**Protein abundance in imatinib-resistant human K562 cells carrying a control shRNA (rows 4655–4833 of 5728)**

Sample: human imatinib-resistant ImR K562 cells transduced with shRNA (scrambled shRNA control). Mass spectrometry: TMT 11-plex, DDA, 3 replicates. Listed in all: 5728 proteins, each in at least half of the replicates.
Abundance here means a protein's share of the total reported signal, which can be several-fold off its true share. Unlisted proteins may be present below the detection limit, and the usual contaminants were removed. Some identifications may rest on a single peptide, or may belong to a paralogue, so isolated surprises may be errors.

| rank | gene | description | share (ppm) | detected in |
| --- | --- | --- | --- | --- |
| 4655 | GSTM2 | Glutathione S-transferase Mu 2 | 6.5 | 3/3 |
| 4656 | WASF2 | Actin-binding protein WASF2 | 6.5 | 2/3 |
| 4657 | WDR59 | GATOR2 complex protein WDR59 | 6.5 | 3/3 |
| 4658 | GDF15 | Growth/differentiation factor 15 | 6.5 | 3/3 |
| 4659 | RP2 | Protein XRP2 | 6.5 | 3/3 |
| 4660 | DAB2 | Disabled homolog 2 | 6.5 | 3/3 |
| 4661 | MACC1 | Metastasis-associated in colon cancer protein 1 | 6.5 | 3/3 |
| 4662 | TMEM161A | Transmembrane protein 161A | 6.5 | 3/3 |
| 4663 | BAG4 | BAG family molecular chaperone regulator 4 | 6.4 | 3/3 |
| 4664 | MAST2 | Microtubule-associated serine/threonine-protein kinase 2 | 6.4 | 3/3 |
| 4665 | MASTL | Serine/threonine-protein kinase greatwall | 6.4 | 3/3 |
| 4666 | ANKRD13A | Ankyrin repeat domain-containing protein 13A | 6.4 | 3/3 |
| 4667 | HSP90AB3P | Putative heat shock protein HSP 90-beta-3 | 6.4 | 3/3 |
| 4668 | VWDE | von Willebrand factor D and EGF domain-containing protein | 6.4 | 3/3 |
| 4669 | LIN54 | Protein lin-54 homolog | 6.4 | 3/3 |
| 4670 | SPAG7 | Sperm-associated antigen 7 | 6.4 | 3/3 |
| 4671 | ERCC4 | DNA repair endonuclease XPF | 6.4 | 3/3 |
| 4672 | FADS3 | Fatty acid desaturase 3 | 6.4 | 3/3 |
| 4673 | FAM76B | Protein FAM76B | 6.4 | 3/3 |
| 4674 | KIAA1586 | E3 SUMO-protein ligase KIAA1586 | 6.4 | 3/3 |
| 4675 | GPRIN1 | G protein-regulated inducer of neurite outgrowth 1 | 6.4 | 3/3 |
| 4676 | TTC21B | Tetratricopeptide repeat protein 21B | 6.4 | 3/3 |
| 4677 | SLC7A11 | Cystine/glutamate transporter | 6.4 | 3/3 |
| 4678 | PEX16 | Peroxisomal membrane protein PEX16 | 6.4 | 3/3 |
| 4679 | ARHGAP15 | Rho GTPase-activating protein 15 | 6.4 | 3/3 |
| 4680 | FIRRM | FIGNL1-interacting regulator of recombination and mitosis | 6.4 | 3/3 |
| 4681 | METTL1 | tRNA (guanine-N(7)-)-methyltransferase | 6.4 | 3/3 |
| 4682 | MTM1 | Myotubularin | 6.3 | 3/3 |
| 4683 | LETMD1 | LETM1 domain-containing protein 1 | 6.3 | 3/3 |
| 4684 | ZNFX1 | NFX1-type zinc finger-containing protein 1 | 6.3 | 3/3 |
| 4685 | USP37 | Ubiquitin carboxyl-terminal hydrolase 37 | 6.3 | 3/3 |
| 4686 | COMMD3 | COMM domain-containing protein 3 | 6.3 | 3/3 |
| 4687 | MANBA | Beta-mannosidase | 6.3 | 3/3 |
| 4688 | RBSN | Rabenosyn-5 | 6.2 | 3/3 |
| 4689 | NFYB | Nuclear transcription factor Y subunit beta | 6.2 | 3/3 |
| 4690 | PNPLA6 | Patatin-like phospholipase domain-containing protein 6 | 6.2 | 3/3 |
| 4691 | REL | Proto-oncogene c-Rel | 6.2 | 3/3 |
| 4692 | ZNF148 | Zinc finger protein 148 | 6.2 | 3/3 |
| 4693 | MSL2 | E3 ubiquitin-protein ligase MSL2 | 6.2 | 3/3 |
| 4694 | PAK4 | Serine/threonine-protein kinase PAK 4 | 6.2 | 2/3 |
| 4695 | HECTD4 | Probable E3 ubiquitin-protein ligase HECTD4 | 6.2 | 3/3 |
| 4696 | HINT3 | Adenosine 5'-monophosphoramidase HINT3 | 6.2 | 3/3 |
| 4697 | E2F3 | Transcription factor E2F3 | 6.2 | 3/3 |
| 4698 | PPP6R2 | Serine/threonine-protein phosphatase 6 regulatory subunit 2 | 6.2 | 3/3 |
| 4699 | TRANK1 | TPR and ankyrin repeat-containing protein 1 | 6.1 | 3/3 |
| 4700 | WDR55 | WD repeat-containing protein 55 | 6.1 | 3/3 |
| 4701 | DOK3 | Docking protein 3 | 6.1 | 3/3 |
| 4702 | CUL7 | Cullin-7 | 6.1 | 3/3 |
| 4703 | CYB5R2 | NADH-cytochrome b5 reductase 2 | 6.1 | 3/3 |
| 4704 | ZNF280C | Zinc finger protein 280C | 6.1 | 3/3 |
| 4705 | SAMD4B | Protein Smaug homolog 2 | 6.1 | 3/3 |
| 4706 | PHF14 | PHD finger protein 14 | 6.1 | 3/3 |
| 4707 | ERCC6 | DNA excision repair protein ERCC-6 | 6 | 3/3 |
| 4708 | TLN2 | Talin-2 | 6 | 3/3 |
| 4709 | KNOP1 | Lysine-rich nucleolar protein 1 | 6 | 3/3 |
| 4710 | TFDP1 | Transcription factor Dp-1 | 6 | 3/3 |
| 4711 | MLKL | Mixed lineage kinase domain-like protein | 6 | 3/3 |
| 4712 | PACS1 | Phosphofurin acidic cluster sorting protein 1 | 6 | 3/3 |
| 4713 | ADAM9 | Disintegrin and metalloproteinase domain-containing protein 9 | 6 | 3/3 |
| 4714 | PPIP5K1 | Inositol hexakisphosphate and diphosphoinositol-pentakisphosphate kinase 1 | 6 | 3/3 |
| 4715 | GTF2H5 | General transcription factor IIH subunit 5 | 6 | 3/3 |
| 4716 | VPS28 | Vacuolar protein sorting-associated protein 28 homolog | 6 | 3/3 |
| 4717 | SYNJ2 | Synaptojanin-2 | 6 | 3/3 |
| 4718 | AGAP3 | Arf-GAP with GTPase, ANK repeat and PH domain-containing protein 3 | 6 | 3/3 |
| 4719 | SAMD9 | Sterile alpha motif domain-containing protein 9 | 6 | 3/3 |
| 4720 | SLC44A2 | Choline transporter-like protein 2 | 6 | 3/3 |
| 4721 | AFF4 | AF4/FMR2 family member 4 | 5.9 | 3/3 |
| 4722 | FER | Tyrosine-protein kinase Fer | 5.9 | 3/3 |
| 4723 | KANK2 | KN motif and ankyrin repeat domain-containing protein 2 | 5.9 | 3/3 |
| 4724 | JUND | Transcription factor JunD | 5.9 | 3/3 |
| 4725 | TRABD | TraB domain-containing protein | 5.9 | 3/3 |
| 4726 | UBE2L6 | Ubiquitin/ISG15-conjugating enzyme E2 L6 | 5.9 | 3/3 |
| 4727 | TTC38 | Tetratricopeptide repeat protein 38 | 5.9 | 3/3 |
| 4728 | NDUFB6 | NADH dehydrogenase [ubiquinone] 1 beta subcomplex subunit 6 | 5.9 | 3/3 |
| 4729 | TTC17 | Tetratricopeptide repeat protein 17 | 5.9 | 3/3 |
| 4730 | THAP11 | THAP domain-containing protein 11 | 5.9 | 3/3 |
| 4731 | MED25 | Mediator of RNA polymerase II transcription subunit 25 | 5.9 | 3/3 |
| 4732 | THBS1 | Thrombospondin-1 | 5.9 | 3/3 |
| 4733 | NFATC2 | Nuclear factor of activated T-cells, cytoplasmic 2 | 5.9 | 3/3 |
| 4734 | NDUFC2 | NADH dehydrogenase [ubiquinone] 1 subunit C2 | 5.9 | 3/3 |
| 4735 | PIKFYVE | 1-phosphatidylinositol 3-phosphate 5-kinase | 5.8 | 3/3 |
| 4736 | RLIG1 | RNA ligase 1 | 5.8 | 3/3 |
| 4737 | SUV39H1 | Histone-lysine N-methyltransferase SUV39H1 | 5.8 | 3/3 |
| 4738 | KCNK5 | Potassium channel subfamily K member 5 | 5.8 | 3/3 |
| 4739 | NUDT16 | U8 snoRNA-decapping enzyme | 5.8 | 3/3 |
| 4740 | TRAPPC6A | Trafficking protein particle complex subunit 6A | 5.8 | 3/3 |
| 4741 | TRIM38 | E3 ubiquitin-protein ligase TRIM38 | 5.8 | 3/3 |
| 4742 | MVB12A | Multivesicular body subunit 12A | 5.8 | 3/3 |
| 4743 | MELK | Maternal embryonic leucine zipper kinase | 5.8 | 3/3 |
| 4744 | WDR24 | GATOR2 complex protein WDR24 | 5.8 | 3/3 |
| 4745 | MND1 | Meiotic nuclear division protein 1 homolog | 5.8 | 3/3 |
| 4746 | MTCL2 | Microtubule cross-linking factor 2 | 5.8 | 3/3 |
| 4747 | QRSL1 | Glutamyl-tRNA(Gln) amidotransferase subunit A, mitochondrial | 5.8 | 3/3 |
| 4748 | HSD17B8 | (3R)-3-hydroxyacyl-CoA dehydrogenase | 5.8 | 3/3 |
| 4749 | AP4B1 | AP-4 complex subunit beta-1 | 5.8 | 3/3 |
| 4750 | TOM1 | Target of Myb1 membrane trafficking protein | 5.8 | 3/3 |
| 4751 | NRBP2 | Nuclear receptor-binding protein 2 | 5.8 | 3/3 |
| 4752 | LRRC8D | Volume-regulated anion channel subunit LRRC8D | 5.7 | 3/3 |
| 4753 | CRYAB | Alpha-crystallin B chain | 5.7 | 3/3 |
| 4754 | APC | Adenomatous polyposis coli protein | 5.7 | 3/3 |
| 4755 | DMD | Dystrophin | 5.7 | 3/3 |
| 4756 | MMGT1 | ER membrane protein complex subunit 5 | 5.7 | 3/3 |
| 4757 | COMMD5 | COMM domain-containing protein 5 | 5.7 | 3/3 |
| 4758 | DMAC2L | ATP synthase subunit s, mitochondrial | 5.7 | 3/3 |
| 4759 | R3HDM1 | R3H domain-containing protein 1 | 5.7 | 3/3 |
| 4760 | SLC30A5 | Proton-coupled zinc antiporter SLC30A5 | 5.7 | 3/3 |
| 4761 | L1RE1 | LINE-1 retrotransposable element ORF1 protein | 5.7 | 3/3 |
| 4762 | RMI1 | RecQ-mediated genome instability protein 1 | 5.7 | 3/3 |
| 4763 | SDR39U1 | Epimerase family protein SDR39U1 | 5.7 | 3/3 |
| 4764 | ENPP3 | Ectonucleotide pyrophosphatase/phosphodiesterase family member 3 | 5.7 | 3/3 |
| 4765 | CCDC97 | Coiled-coil domain-containing protein 97 | 5.6 | 3/3 |
| 4766 | ARVCF | Splicing regulator ARVCF | 5.6 | 3/3 |
| 4767 | SEC11C | Signal peptidase complex catalytic subunit SEC11C | 5.6 | 2/3 |
| 4768 | BARD1 | BRCA1-associated RING domain protein 1 | 5.6 | 3/3 |
| 4769 | REXO1 | RNA exonuclease 1 homolog | 5.6 | 3/3 |
| 4770 | SENP5 | Sentrin-specific protease 5 | 5.6 | 3/3 |
| 4771 | TRMT13 | tRNA:m(4)X modification enzyme TRM13 homolog | 5.6 | 3/3 |
| 4772 | NFATC2IP | NFATC2-interacting protein | 5.6 | 3/3 |
| 4773 | FHIP2A | FHF complex subunit HOOK interacting protein 2A | 5.6 | 3/3 |
| 4774 | PLEKHA8 | Pleckstrin homology domain-containing family A member 8 | 5.6 | 3/3 |
| 4775 | SMUG1 | Single-strand selective monofunctional uracil DNA glycosylase | 5.6 | 3/3 |
| 4776 | SLC12A4 | Solute carrier family 12 member 4 | 5.5 | 3/3 |
| 4777 | TUBGCP5 | Gamma-tubulin complex component 5 | 5.5 | 3/3 |
| 4778 | OSBPL2 | Oxysterol-binding protein-related protein 2 | 5.5 | 3/3 |
| 4779 | SENP8 | Sentrin-specific protease 8 | 5.5 | 3/3 |
| 4780 | NANP | N-acylneuraminate-9-phosphatase | 5.5 | 3/3 |
| 4781 | GRAP2 | GRB2-related adapter protein 2 | 5.5 | 3/3 |
| 4782 | YPEL5 | Protein yippee-like 5 | 5.5 | 3/3 |
| 4783 | PANX1 | Pannexin-1 | 5.5 | 3/3 |
| 4784 | PBXIP1 | Pre-B-cell leukemia transcription factor-interacting protein 1 | 5.5 | 3/3 |
| 4785 | RALGAPA1 | Ral GTPase-activating protein subunit alpha-1 | 5.5 | 3/3 |
| 4786 | TMUB1 | Transmembrane and ubiquitin-like domain-containing protein 1 | 5.5 | 3/3 |
| 4787 | RBM47 | RNA-binding protein 47 | 5.5 | 2/3 |
| 4788 | OMA1 | Metalloendopeptidase OMA1, mitochondrial | 5.5 | 3/3 |
| 4789 | STARD7 | StAR-related lipid transfer protein 7, mitochondrial | 5.4 | 3/3 |
| 4790 | HEATR5A | HEAT repeat-containing protein 5A | 5.4 | 3/3 |
| 4791 | ARL2BP | ADP-ribosylation factor-like protein 2-binding protein | 5.4 | 3/3 |
| 4792 | ESCO2 | N-acetyltransferase ESCO2 | 5.4 | 3/3 |
| 4793 | USP1 | Ubiquitin carboxyl-terminal hydrolase 1 | 5.4 | 3/3 |
| 4794 | CHMP2B | Charged multivesicular body protein 2b | 5.4 | 3/3 |
| 4795 | DHRS2 | Dehydrogenase/reductase SDR family member 2, mitochondrial | 5.4 | 3/3 |
| 4796 | WIPI2 | WD repeat domain phosphoinositide-interacting protein 2 | 5.4 | 3/3 |
| 4797 | PASK | PAS domain-containing serine/threonine-protein kinase | 5.4 | 3/3 |
| 4798 | MRFAP1L2 | MORF4 family associated protein 1 like 2 | 5.4 | 3/3 |
| 4799 | PROSER1 | Proline and serine-rich protein 1 | 5.3 | 3/3 |
| 4800 | ARL5B | ADP-ribosylation factor-like protein 5B | 5.3 | 3/3 |
| 4801 | NR2C2 | Nuclear receptor subfamily 2 group C member 2 | 5.3 | 3/3 |
| 4802 | TENT5C | Terminal nucleotidyltransferase 5C | 5.3 | 3/3 |
| 4803 | CEP20 | Centrosomal protein 20 | 5.3 | 3/3 |
| 4804 | EPHB6 | Ephrin type-B receptor 6 | 5.3 | 3/3 |
| 4805 | PMS1 | PMS1 protein homolog 1 | 5.3 | 3/3 |
| 4806 | PLEKHG4 | Puratrophin-1 | 5.3 | 3/3 |
| 4807 | ZNF526 | Zinc finger protein 526 | 5.2 | 3/3 |
| 4808 | ICE2 | Little elongation complex subunit 2 | 5.2 | 3/3 |
| 4809 | RSL24D1 | Probable ribosome biogenesis protein RLP24 | 5.2 | 3/3 |
| 4810 | GLRX | Glutaredoxin-1 | 5.2 | 3/3 |
| 4811 | GTF3A | Transcription factor IIIA | 5.2 | 3/3 |
| 4812 | TRAF6 | TNF receptor-associated factor 6 | 5.2 | 3/3 |
| 4813 | CNOT8 | CCR4-NOT transcription complex subunit 8 | 5.2 | 3/3 |
| 4814 | UBXN2B | UBX domain-containing protein 2B | 5.2 | 3/3 |
| 4815 | KCTD20 | BTB/POZ domain-containing protein KCTD20 | 5.2 | 3/3 |
| 4816 | NEPRO | Nucleolus and neural progenitor protein | 5.2 | 3/3 |
| 4817 | AASS | Alpha-aminoadipic semialdehyde synthase, mitochondrial | 5.2 | 3/3 |
| 4818 | SLC35E1 | Solute carrier family 35 member E1 | 5.2 | 3/3 |
| 4819 | WDR91 | WD repeat-containing protein 91 | 5.2 | 3/3 |
| 4820 | ARHGEF10 | Rho guanine nucleotide exchange factor 10 | 5.2 | 3/3 |
| 4821 | RBL1 | Retinoblastoma-like protein 1 | 5.2 | 3/3 |
| 4822 | SLC67A1 | Solute carrier family 67 member A1 | 5.2 | 3/3 |
| 4823 | KDM2B | Lysine-specific demethylase 2B | 5.2 | 3/3 |
| 4824 | ALKBH4 | Alpha-ketoglutarate-dependent dioxygenase alkB homolog 4 | 5.1 | 3/3 |
| 4825 | SLC30A6 | Zinc transporter 6 | 5.1 | 3/3 |
| 4826 | BLTP3B | Bridge-like lipid transfer protein family member 3B | 5.1 | 3/3 |
| 4827 | TRUB2 | Pseudouridylate synthase TRUB2, mitochondrial | 5.1 | 3/3 |
| 4828 | LRP10 | Low-density lipoprotein receptor-related protein 10 | 5.1 | 3/3 |
| 4829 | COMMD8 | COMM domain-containing protein 8 | 5.1 | 3/3 |
| 4830 | RIPOR1 | Rho family-interacting cell polarization regulator 1 | 5.1 | 3/3 |
| 4831 | TENT4B | Terminal nucleotidyltransferase 4B | 5.1 | 3/3 |
| 4832 | UQCR11 | Cytochrome b-c1 complex subunit 10 | 5.1 | 3/3 |
| 4833 | PAN2 | PAN2-PAN3 deadenylation complex catalytic subunit PAN2 | 5.1 | 3/3 |